## Effect of excess manganese on polar metabolites of Bacillus subtilis lacking the MneP and MneS exporters

MneP and MneS export surplus manganese from Bacillus subtilis, so a mutant lacking both accumulates the metal and is poisoned by it. Mutant cells grown in LB were exposed for 60 minutes to 0.15 mM manganese chloride and compared with untreated cells. The study attributes manganese toxicity to mismetalation of magnesium-dependent enzymes, including those that use chorismate.

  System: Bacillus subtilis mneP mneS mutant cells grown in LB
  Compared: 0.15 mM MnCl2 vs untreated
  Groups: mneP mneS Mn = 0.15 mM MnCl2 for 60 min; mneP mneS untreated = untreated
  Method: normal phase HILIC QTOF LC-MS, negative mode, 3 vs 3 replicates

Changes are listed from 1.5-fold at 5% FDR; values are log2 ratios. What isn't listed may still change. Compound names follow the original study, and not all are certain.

Of 68 compounds compared, 20 were higher and 26 lower in “mneP mneS Mn” than in “mneP mneS untreated”.

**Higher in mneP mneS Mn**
cis-Aconitic acid: +6.0, 3/3 agree; Citric acid: +4.4, 3/3 agree; Phenylpyruvic acid: +3.0, 3/3 agree; Pyruvic acid: +2.7, 3/3 agree; 4-Hydroxyglutamic acid: +2.4, 3/3 agree; 6-Phosphoglucono-1,5-lactone: +2.2, 3/3 agree; Adenosine: +2.0, 3/3 agree; Deoxyguanosine: +2.0, 3/3 agree; Isopropylmalic acid: +1.9, 3/3 agree; Galactonic acid: +1.8, 3/3 agree; Propionyl adenylate: +1.8, 3/3 agree; Methylmalic acid: +1.6, 3/3 agree; Glutamylcysteine: +1.5, 3/3 agree; 2-Oxoglutaric acid: +1.3, 3/3 agree; Succinic semialdehyde: +1.3, 3/3 agree; CMP: +1.2, 3/3 agree; Xanthine: +0.9, 3/3 agree; GMP: +0.9, 3/3 agree; Glutamine: +0.8, 3/3 agree; Pyroglutamic acid: +0.6, 3/3 agree.

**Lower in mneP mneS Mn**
Homocysteine: -11.3, 3/3 agree; Asparagine: -5.2, 3/3 agree; UDP-N-acetylmuramic acid: -4.0, 3/3 agree; N-Acetyl-2,4-diaminobutanoic acid: -3.2, 3/3 agree; Alanyl-alanine: -3.2, 3/3 agree; 4-Methyl-2-oxovaleric acid: -3.2, 3/3 agree; 3-Methyl-2-oxovaleric acid: -3.1, 3/3 agree; Phosphoenolpyruvic acid: -2.9, 3/3 agree; UDP-N-acetylglucosamine: -2.5, 3/3 agree; 3-Methyl-2-oxobutyric acid: -2.4, 3/3 agree; Aspartate 4-semialdehyde: -2.3, 3/3 agree; 3-Deoxy-D-arabino-heptulosonate 7-phosphate: -2.1, 3/3 agree; ADP: -2.0, 3/3 agree; Glycine: -2.0, 3/3 agree; Alanine: -2.0, 3/3 agree; Hexose: -2.0, 3/3 agree; Methylcitric acid: -1.9, 3/3 agree; Homocitric acid: -1.9, 3/3 agree; Arabinose: -1.6, 3/3 agree; Glyceric acid: -1.4, 3/3 agree; 2'-Deoxyadenosine: -1.4, 3/3 agree; Lactic acid: -1.3, 3/3 agree.
GDP: -1.3, 3/3 agree; UDP: -1.1, 3/3 agree; 2-Acetolactic acid: -0.8, 3/3 agree; Succinic acid: -0.7, 3/3 agree.

Citric acid and cis-aconitic acid rise steeply. Peptidoglycan precursors (UDP-N-acetylmuramic acid, UDP-N-acetylglucosamine), branched-chain 2-oxo acids, phosphoenolpyruvate and 3-deoxy-D-arabino-heptulosonate 7-phosphate, the first committed intermediate of the shikimate pathway, all fall. Homocysteine drops to near its detection limit. Because this strain is hypersensitive, the response reflects severe intoxication and probably slowed growth, not the response of a tolerant cell.